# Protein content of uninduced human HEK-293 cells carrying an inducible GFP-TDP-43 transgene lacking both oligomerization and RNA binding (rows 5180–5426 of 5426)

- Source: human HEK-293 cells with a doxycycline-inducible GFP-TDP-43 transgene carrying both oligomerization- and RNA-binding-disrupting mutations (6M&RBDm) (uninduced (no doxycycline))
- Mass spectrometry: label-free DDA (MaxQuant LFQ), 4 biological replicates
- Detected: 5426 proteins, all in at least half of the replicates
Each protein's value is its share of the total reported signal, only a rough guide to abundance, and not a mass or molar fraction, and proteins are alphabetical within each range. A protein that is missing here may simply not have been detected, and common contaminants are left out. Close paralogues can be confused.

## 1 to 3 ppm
- ABHD17B
- AGPAT1
- AKAP10
- AKT1
- ALKBH6
- ANKRD16
- ANKS1A
- APAF1
- ARB2A
- ARHGAP19
- ARHGEF5
- ARL6
- ARMC9
- ASAP1
- ASPM
- ATAT1
- ATF7
- ATL1
- BACH1
- BCL9
- BICD1
- BRSK2
- CABIN1
- CCDC138
- CCDC77
- CDYL
- CEP112
- CIAO2A
- CIR1
- CLP1
- COMMD7
- CRACD
- CRTC2
- CSNK1D
- CTNNAL1
- CTU1
- CXorf38
- CXXC1
- DCAF5
- DDX59
- DESI2
- DHRS1
- DHX35
- DOCK11
- DXO
- EEF2K
- EFR3A
- EPB41L5
- ESCO2
- EXO1
- FAM171A1
- FAM193A
- FANCA
- FANCG
- FASTKD1
- FBXL20
- FBXO21
- FBXO22
- FCGRT
- FIRRM
- FOXO3B
- FUT11
- GAB1
- GDAP1
- GJA1
- GMEB1
- GPN3
- GTPBP8
- GXYLT1
- H2BC26
- HABP4
- HDDC3
- HGFAC
- HIF1AN
- HPS3
- ICE1
- IFRD1
- IFT70A
- IFT88
- ING1
- ING5
- INTS10
- ITGA8
- JAM3
- JCAD
- JMJD1C
- KANSL3
- KAT6A
- KDM2B
- KIFAP3
- KRAS
- KYAT1
- LETMD1
- LGALS8
- LIAS
- LIN52
- LPGAT1
- LRP8
- LRRC8E
- LYSMD1
- LZTR1
- LZTS2
- MAF1
- MAGI1
- MAP3K21
- MAPK12
- MARK1
- MCUB
- MFF
- MGAT1
- MIDEAS
- MSL3
- MTM1
- MTMR14
- MTMR2
- MTMR3
- MTMR9
- MTUS1
- NARF
- NEK3
- NHEJ1
- NHSL1
- NHSL3
- NIN
- NKAPD1
- NMNAT1
- NPAT
- OSBPL2
- OSGEPL1
- PAN2
- PCGF1
- PDPR
- PECR
- PIAS1
- PIEZO1
- PIGK
- PIP4P1
- PITX2/PITX3
- PLA2G4A
- PLEKHM2
- PNPLA2
- POGLUT1
- PRKAR1B
- PRMT9
- PTPRS
- PUSL1
- PWWP2A
- QPCTL
- QTRT2
- RAB38
- RAD17
- RARS2
- RBM23
- RDH10
- RIPK2
- RMI2
- RMND1
- RNF10
- RNF149
- RNF187
- RPS19BP1
- RRN3
- RTN4IP1
- SAC3D1
- SDC2
- SDK2
- SEPTIN10
- SETD1B
- SH3GL3
- SIK3
- SLC1A3
- SLC27A3
- SLC35E1
- SLC35F6
- SLC37A4
- SLC7A6OS
- SORBS1
- SPTY2D1
- STK38L
- SUMF1
- SUPT20H
- SURF1
- TACC2
- TAF1C
- TAF8
- TATDN3
- TBC1D17
- TCEAL3/TCEAL6/TCEAL5
- TCF12
- TDRP
- TESC
- TET1
- THUMPD2
- TM9SF1
- TMEM102
- TMEM131
- TNRC6C
- TPGS1
- TRAF6
- TRIM2
- TRIM41
- TRMT61B
- TTC12
- TTC39A
- TTYH3
- TUBGCP5
- UBE2F
- UEVLD
- UGGT2
- VEZF1
- VIPAS39
- VPS11
- VPS50
- WBP4
- WDR91
- WNK4
- XPA
- YIPF6
- ZBTB40
- ZEB2
- ZFP36L2
- ZIC2
- ZMYND11
- ZNF302
- ZNF451
- ZNF48
- ZNF579
- ZNF608
- ZNF639
- ZNF800
- ZNF829/ZNF383

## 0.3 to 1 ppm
- CHD6
- DTD2
- FOXP2
- GPRIN3
- HDAC7
- KXD1
- LONP2
- PEAK1
- SH3D19
- SLC12A4
- SNX19
- SUOX
- TATDN2
- TTC39C
- ZC4H2
- ZNF780A